## rpl-7A (Large ribosomal subunit protein eL8), Caenorhabditis elegans

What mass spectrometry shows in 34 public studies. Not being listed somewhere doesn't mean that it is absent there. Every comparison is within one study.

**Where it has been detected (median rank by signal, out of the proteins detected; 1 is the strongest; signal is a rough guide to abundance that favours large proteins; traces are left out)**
- L4 larva; #16 of 3800 (2 studies, 6 to 25)
- whole animal; #24 of 4700 (4 studies, 10 to 91)
- germline; #15 of 720 (1 study)
- whole body; #40 of 4900 (10 studies, middle half 25 to 64)
- gonad; #29 of 2500 (1 study)
- larva; #49 of 3300 (1 study)
- adult worm; #46 of 2100 (1 study)
- whole organism; #63 of 3800 (7 studies, 21 to 220)
- intestine; #49 of 2100 (1 study)
- embryo; #47 of 1900 (1 study)
- young adult; #63 of 3000 (4 studies, 33 to 150)
- dauer larva; #170 of 3100 (1 study)
- whole worm; #120 of 1400 (1 study)

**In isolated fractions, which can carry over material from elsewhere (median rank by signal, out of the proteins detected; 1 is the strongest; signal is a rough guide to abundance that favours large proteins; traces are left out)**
- L4 larva, mitochondria; #1 of 5900 (1 study)
- whole animal, polysomes; #21 of 2900 (1 study)
- whole animal, insoluble fraction; #31 of 3900 (1 study)
- larva, soluble fraction; #33 of 790 (1 study)
- whole-animal lysate, insoluble fraction; #63 of 2700 (1 study)
- whole-animal lysate, soluble fraction; #96 of 4000 (1 study)

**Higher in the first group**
- L3 larvae (exiting dauer) vs dauer larvae, in whole daf-2(e1370) mutant Caenorhabditis elegans larvae: 4.1× (n=3)
- added Hsp16.2 vs no added chaperone, in insoluble fraction of lysate from non-synchronized hsp-17 deletion Caenorhabditis elegans heated at 37 °C: 4.6× (n=4)

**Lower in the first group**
- adult day 10 vs adult day 1, in single whole adult Caenorhabditis elegans worms: 3.9× (n=10)
- adult day 5 vs adult day 1, in single whole adult Caenorhabditis elegans worms: 3.9× (n=11)
- added Hsp17 vs no added chaperone, in soluble fraction of lysate from non-synchronized hsp-17 deletion Caenorhabditis elegans heated at 37 °C: 1.6× (n=4)
- day 5 vs day 1 of adulthood, wild type, in whole adult C. elegans worms: 2.6× (n=4)
- day 15 vs day 1 of adulthood, wild type, in whole adult C. elegans worms: 3.8× (n=4)

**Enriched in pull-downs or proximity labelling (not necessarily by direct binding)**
- SUT-1::GFP pull-down vs control beads, RNase-treated extract, in anti-GFP pull-downs from RNase-treated embryo extracts of C. elegans expressing SUT-1::GFP: 9.2× (n=3)